== Pseudomonas phage phiKZ PHIKZ036 (Q8SDC6) ==

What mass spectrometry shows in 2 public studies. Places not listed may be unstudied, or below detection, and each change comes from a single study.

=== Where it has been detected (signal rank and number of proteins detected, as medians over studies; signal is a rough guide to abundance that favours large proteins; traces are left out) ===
- cultured cells (Pseudomonas aeruginosa with Pseudomonas phage phiKZ)	no. 490 of 3000 (2 studies, 100 to 880)
- cultured cells	no. 2000 of 3300 (1 study)

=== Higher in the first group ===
- Pseudomonas aeruginosa cells grown in culture | phiKZ infection (5 min) vs uninfected, without Juk | 5.6-fold (n=3)

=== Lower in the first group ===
- Pseudomonas aeruginosa cells grown in culture | Juk-expressing vs Juk-lacking cells, both infected with phiKZ for 5 min | 4-fold (n=3)